# Mus musculus Map4 (Microtubule-associated protein 4) (entries 1 to 230 of 690)

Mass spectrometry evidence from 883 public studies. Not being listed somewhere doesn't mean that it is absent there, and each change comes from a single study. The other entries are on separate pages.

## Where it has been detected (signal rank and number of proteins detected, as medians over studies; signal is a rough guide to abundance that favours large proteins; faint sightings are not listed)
liver sinusoidal endothelial cells  rank 38 of 6500 (1 study)
skin fibroblasts  rank 63 of 5400 (1 study)
B16-F10 cells  rank 74 of 7400 (1 study)
embryo head  rank 91 of 7400 (1 study)
sciatic nerve  rank 80 of 5500 (6 studies, 40 to 240)
cardiac endothelial cells  rank 52 of 2100 (1 study)
peripheral nerve  rank 76 of 2900 (1 study)
ML-1 cells  rank 120 of 7000 (1 study)
spinal cord neural stem cells  rank 110 of 5400 (1 study)
KPK cells  rank 92 of 3700 (1 study)
cortical neurons (Mus musculus with West Nile virus)  rank 110 of 4800 (1 study)
KP-1 cells  rank 100 of 3600 (1 study)
MH22a cells  rank 140 of 6300 (1 study)
glomeruli  rank 180 of 9700 (1 study)
liver endothelial cells  rank 130 of 4100 (1 study)
fibroblasts  rank 170 of 6400 (2 studies, 65 to 270)
E0771 cells  rank 170 of 6000 (1 study)
diaphragm  rank 170 of 6100 (1 study)
spinal cord stem cell cultures  rank 160 of 4900 (1 study)
LLC cells  rank 170 of 5500 (1 study)
calvarial osteoblasts  rank 170 of 4800 (1 study)
flexor digitorum brevis muscle  rank 99 of 1700 (1 study)
B16 cells  rank 190 of 5600 (1 study)
glomerular endothelial cells  rank 160 of 4000 (1 study)
tenocytes  rank 210 of 6200 (1 study)
retina  rank 160 of 3000 (16 studies, middle half 100 to 250)
NCU10K cells  rank 170 of 3600 (1 study)
spermatocytes  rank 240 of 7000 (1 study)
neural retina  rank 230 of 6200 (2 studies, 81 to 370)
muscle  rank 170 of 3500 (3 studies, 150 to 250)
MC3T3 cells  rank 65 of 480 (1 study)
tendon  rank 160 of 3000 (2 studies, 57 to 270)
cortical astrocytes  rank 190 of 3900 (2 studies, 130 to 260)
pericytes  rank 230 of 5000 (1 study)
cultured hippocampal neurons  rank 220 of 4400 (1 study)
spermatogonia  rank 250 of 5900 (2 studies, 130 to 380)
renal proximal tubule cells  rank 150 of 2000 (1 study)
CLU177 cells  rank 220 of 4100 (1 study)
late 2-cell embryo  rank 240 of 5200 (2 studies, 200 to 290)
kidney glomerulus  rank 320 of 8800 (1 study)
late 1-cell embryo  rank 250 of 5200 (2 studies, 210 to 280)
dorsal root ganglion  rank 310 of 7900 (3 studies, 48 to 450)
ventral tegmental area  rank 200 of 3200 (1 study)
kidney abscess (Mus musculus with Staphylococcus aureus)  rank 160 of 2100 (1 study)
cortico-hippocampal neurons  rank 220 of 3800 (1 study)
nucleus pulposus  rank 250 of 4300 (1 study)
bEnd.3 cells  rank 280 of 5300 (2 studies, 150 to 410)
testis  rank 280 of 5200 (9 studies, middle half 190 to 390)
abscess interface (Mus musculus with Staphylococcus aureus)  rank 180 of 2200 (1 study)
cardiac outflow tract  rank 310 of 6200 (1 study)
forebrain  rank 270 of 4700 (2 studies, 170 to 380)
NIH-3T3 cells  rank 270 of 4600 (8 studies, middle half 220 to 400)
full-grown oocytes  rank 230 of 3200 (2 studies, 180 to 290)
muscle-tendon junction  rank 240 of 3400 (1 study)
podocytes  rank 320 of 5500 (2 studies, 150 to 490)
TtT/GF cells  rank 190 of 2000 (1 study)
colon epithelial cells  rank 330 of 5800 (4 studies, 200 to 1600)
lymph node T cells  rank 380 of 7000 (1 study)
cortical GFP-negative cells  rank 300 of 3900 (2 studies)
muscle satellite cells  rank 250 of 2700 (1 study)
somatosensory cortex  rank 78 of 250 (1 study)
C2C12 myoblasts  rank 200 of 1700 (1 study)
lung  rank 350 of 5000 (20 studies, middle half 160 to 580)
inhibitory forebrain neurons  rank 300 of 3800 (1 study)
lens  rank 280 of 3100 (2 studies, 250 to 300)
Th2 cells  rank 430 of 7200 (2 studies, 350 to 510)
muscle stem cells  rank 390 of 5900 (2 studies, 370 to 410)
blastocyst  rank 340 of 4200 (5 studies, 200 to 490)
soleus muscle  rank 340 of 4200 (7 studies, 160 to 780)
cortical neurons  rank 370 of 4900 (9 studies, middle half 190 to 420)
midbrain  rank 370 of 5100 (1 study)
CGR8 cells  rank 410 of 6000 (1 study)
induced regulatory T cells  rank 330 of 3800 (1 study)
embryonic fibroblasts  rank 370 of 4800 (26 studies, middle half 220 to 480)
hippocampal neurons  rank 460 of 7300 (2 studies, 310 to 600)
lung fibroblasts  rank 450 of 7100 (1 study)
peritoneal exudate cells  rank 370 of 4700 (1 study)
Renca cells  rank 160 of 920 (1 study)
MII oocytes  rank 330 of 3800 (4 studies, 220 to 460)
4-cell embryo  rank 230 of 1700 (4 studies, 210 to 320)
astrocytes  rank 460 of 6800 (2 studies, 370 to 550)
rectus femoris muscle  rank 290 of 2700 (1 study)
round spermatids  rank 440 of 6100 (2 studies, 210 to 670)
alveolar type 2 cells  rank 350 of 3700 (1 study)
lung tumor  rank 410 of 5000 (2 studies, 400 to 420)
epididymal white adipose tissue  rank 400 of 4800 (5 studies, 170 to 1700)
heart left ventricle  rank 350 of 3500 (6 studies, 190 to 460)
germinal vesicle oocytes  rank 360 of 3800 (2 studies, 340 to 380)
forepaw  rank 340 of 3500 (1 study)
GT1-7 cells  rank 360 of 3700 (1 study)
mammary xenograft tumor (Homo sapiens with Mus musculus)  rank 530 of 8100 (1 study)
C2C12 cells  rank 460 of 6100 (2 studies, 250 to 680)
kidney cortex  rank 250 of 1800 (1 study)
mini-oocytes  rank 470 of 6000 (1 study)
back skin  rank 360 of 3600 (1 study)
aortic arch  rank 270 of 1900 (2 studies, 100 to 440)
MPC3 cells  rank 310 of 2500 (1 study)
pancreatic cancer cells  rank 520 of 7100 (1 study)
hepatocytes  rank 510 of 6600 (3 studies, 350 to 2400)
brain endothelial cells  rank 350 of 3100 (7 studies, 130 to 470)
1-cell embryo  rank 280 of 2000 (2 studies, 190 to 380)
spinal cord  rank 360 of 3300 (6 studies, 270 to 620)
8-cell embryo  rank 270 of 1900 (4 studies, 230 to 380)
Pfa1 cells  rank 400 of 4100 (1 study)
bone marrow monocytes  rank 410 of 4100 (1 study)
hippocampal slice culture  rank 270 of 1800 (1 study)
lens fiber cells  rank 310 of 2300 (1 study)
large intestine  rank 550 of 7300 (1 study)
mixed forebrain culture  rank 380 of 3300 (1 study)
Hepa 1-6 cells  rank 580 of 7800 (1 study)
right atrium  rank 500 of 5500 (2 studies, 360 to 650)
left atrium  rank 500 of 5300 (2 studies, 350 to 660)
suprachiasmatic nucleus  rank 270 of 1500 (1 study)
mast cells  rank 570 of 6600 (1 study)
cancer-associated fibroblasts  rank 520 of 5500 (1 study)
2-cell embryo  rank 300 of 1800 (2 studies, 260 to 360)
colon epithelium (Mus musculus with Citrobacter rodentium)  rank 570 of 6300 (1 study)
MutuDC cells  rank 580 of 6400 (1 study)
embryo  rank 530 of 5400 (2 studies, 360 to 710)
Th17 cells  rank 490 of 4600 (2 studies, 380 to 600)
skeletal muscle  rank 410 of 3200 (17 studies, middle half 300 to 540)
thalamus  rank 530 of 5200 (2 studies, 280 to 780)
B cells  rank 570 of 6000 (3 studies, 280 to 570)
gonadal adipose tissue  rank 590 of 6400 (1 study)
gastruloids  rank 520 of 5000 (1 study)
subcutaneous white adipose tissue  rank 580 of 6100 (3 studies, 510 to 1100)
CD8+ T cells  rank 600 of 6500 (15 studies, middle half 460 to 1100)
LM3 cells  rank 560 of 5800 (1 study)
cerebellum  rank 430 of 3400 (13 studies, middle half 310 to 600)
posterior presomitic mesoderm  rank 640 of 7400 (1 study)
right ventricle  rank 520 of 4800 (4 studies, 410 to 1400)
morula  rank 370 of 2400 (4 studies, 250 to 1000)
microglia  rank 560 of 5600 (10 studies, middle half 290 to 990)
somites  rank 650 of 7500 (1 study)
small intestine  rank 410 of 2900 (2 studies, 380 to 440)
hippocampus  rank 490 of 4100 (48 studies, middle half 350 to 640)
gonadal white adipocytes  rank 670 of 7600 (1 study)
paw skin  rank 640 of 6900 (2 studies, 570 to 710)
anterior presomitic mesoderm  rank 670 of 7500 (1 study)
left ventricle  rank 530 of 4600 (7 studies, 120 to 2200)
intestine  rank 680 of 7600 (3 studies, 250 to 990)
pluripotent stem cells  rank 650 of 7000 (1 study)
cecum  rank 510 of 4200 (1 study)
ovary  rank 650 of 6900 (2 studies, 430 to 870)
cerebral cortex  rank 520 of 4400 (16 studies, middle half 420 to 750)
lung tumor-derived cells  rank 330 of 1800 (1 study)
brainstem  rank 550 of 5000 (2 studies, 460 to 650)
neural stem cells  rank 470 of 3600 (4 studies, 180 to 1500)
C2C12 myotubes  rank 480 of 3700 (4 studies, 190 to 1000)
prefrontal cortex  rank 600 of 5600 (4 studies, 240 to 860)
heart  rank 470 of 3500 (34 studies, middle half 340 to 620)
activated splenocytes  rank 570 of 5000 (1 study)
head  rank 630 of 5800 (1 study)
mesangial cells  rank 490 of 3500 (1 study)
brain  rank 570 of 4700 (46 studies, middle half 240 to 850)
neocortex  rank 600 of 5100 (1 study)
cortical projection neurons  rank 320 of 1400 (1 study)
primary myoblasts  rank 600 of 5000 (2 studies, 460 to 750)
cultured microglia  rank 720 of 7000 (1 study)
striatum  rank 590 of 4700 (11 studies, middle half 390 to 880)
embryonic stem cells  rank 610 of 4900 (26 studies, middle half 450 to 790)
small mesenteric artery  rank 290 of 1100 (1 study)
hepatoma cells  rank 810 of 8600 (1 study)
visceral adipose tissue  rank 700 of 6300 (2 studies, 530 to 860)
dentate gyrus  rank 540 of 3800 (2 studies, 330 to 750)
hippocampal graft (Homo sapiens with Mus musculus)  rank 770 of 7600 (1 study)
AML12 cells  rank 570 of 4100 (3 studies, 450 to 1200)
reprogrammed hepatocytes  rank 550 of 3800 (1 study)
forebrain excitatory neurons  rank 620 of 4700 (1 study)
cytotoxic T cells  rank 730 of 6600 (5 studies, 550 to 1100)
colonic mucus  rank 350 of 1500 (1 study)
embryonic cerebral cortex  rank 710 of 6200 (2 studies, 620 to 810)
aortic root  rank 450 of 2400 (1 study)
MEF cells  rank 650 of 5100 (1 study)
distal colon  rank 710 of 6000 (1 study)
cortical thymic epithelial cells  rank 500 of 2900 (1 study)
T cells  rank 660 of 5100 (4 studies, 460 to 810)
peritoneal mast cells  rank 640 of 4700 (1 study)
middle cerebral artery  rank 310 of 1100 (1 study)
blood progenitor cells  rank 870 of 8300 (1 study)
heart infarct border zone  rank 520 of 2900 (1 study)
cecal submucosal edema  rank 440 of 2100 (1 study)
stomach  rank 860 of 7700 (3 studies, 590 to 1000)
hypothalamus  rank 610 of 3900 (9 studies, middle half 440 to 710)
metaphase II oocytes  rank 400 of 1600 (1 study)
blood basophils  rank 600 of 3700 (1 study)
extensor digitorum longus muscle  rank 580 of 3400 (2 studies, 150 to 1000)
circle of Willis  rank 630 of 4000 (1 study)
oocytes and preimplantation embryos  rank 510 of 2600 (1 study)
corpus callosum  rank 720 of 5100 (2 studies, 630 to 820)
Purkinje cells  rank 520 of 2600 (1 study)
cortical cultures  rank 530 of 2700 (2 studies, 320 to 730)
naive CD8+ T cells  rank 700 of 4700 (2 studies, 450 to 960)
RAW264.7 cells  rank 710 of 4900 (5 studies, 170 to 1400)
glomerulus  rank 660 of 4200 (5 studies, 290 to 1400)
primary hepatocytes  rank 720 of 4900 (2 studies, 400 to 1000)
sublingual gland  rank 640 of 3900 (1 study)
cortical cultures (Mus musculus with Human alphaherpesvirus 1)  rank 660 of 4100 (1 study)
skeletal muscle fibers  rank 400 of 1500 (3 studies, 130 to 990)
3T3-L1 adipocytes  rank 560 of 3000 (1 study)
proximal colon  rank 800 of 5900 (1 study)
primary neurons  rank 740 of 5000 (2 studies, 570 to 910)
thoracic aorta  rank 690 of 4400 (2 studies, 270 to 1100)
pancreatic cancer organoids  rank 770 of 5100 (1 study)
CT26 cells  rank 500 of 2100 (1 study)
gastrocnemius muscle  rank 600 of 3100 (6 studies, 470 to 1200)
bone marrow-derived macrophages  rank 710 of 4300 (12 studies, middle half 410 to 890)
hippocampal CA pyramidal cell layer  rank 670 of 3800 (1 study)
granulosa cells  rank 620 of 3200 (1 study)
macrophages  rank 810 of 5500 (2 studies, 750 to 860)
γδT17 cells  rank 860 of 6100 (1 study)
spleen B cells  rank 860 of 5900 (2 studies, 760 to 970)
quadriceps muscle  rank 630 of 3100 (3 studies, 150 to 760)
oocytes  rank 510 of 2000 (8 studies, middle half 320 to 750)
activated B cells  rank 1000 of 7800 (2 studies, 840 to 1200)
neural progenitor cells  rank 550 of 2400 (3 studies, 240 to 1300)
hepatocellular carcinoma tumor  rank 380 of 1100 (1 study)
triceps brachii muscle  rank 520 of 2000 (1 study)
aorta  rank 610 of 2800 (6 studies, 220 to 870)
neuroblastoma tumor  rank 1100 of 8200 (2 studies, 260 to 1900)
natural killer cells  rank 810 of 4600 (2 studies, 300 to 1300)
ileum  rank 750 of 3800 (2 studies, 620 to 890)
thymus  rank 1100 of 7800 (3 studies, 870 to 1200)
pulmonary artery smooth muscle cells  rank 570 of 2200 (1 study)
bone marrow neutrophils  rank 790 of 4000 (3 studies, 700 to 930)
cochlea  rank 450 of 1300 (1 study)
tear fluid  rank 460 of 1300 (2 studies, 420 to 500)
lung adenocarcinoma cells  rank 940 of 5500 (1 study)
NSC-34 cells  rank 1000 of 6300 (1 study)
spinal cord macrophages  rank 1200 of 8400 (1 study)